PF3D7_1030200 (Claudin-like apicomplexan microneme protein, putative) in Plasmodium falciparum

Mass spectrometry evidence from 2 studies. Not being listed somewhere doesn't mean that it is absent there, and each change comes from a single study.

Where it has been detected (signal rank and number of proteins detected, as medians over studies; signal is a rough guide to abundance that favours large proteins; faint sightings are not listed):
- cultured cells | no. 2200 of 4200 (1 study)
- gametocytes | no. 2500 of 4300 (1 study)

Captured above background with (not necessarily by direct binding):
- rapalog-induced miniTurbo recruitment to PfVAP vs no rapalog — streptavidin pull-downs from Plasmodium falciparum 3D7 blood-stage parasites expressing 2xFKBP-PfVAP and FRB-miniTurbo — 2.1x (n=3)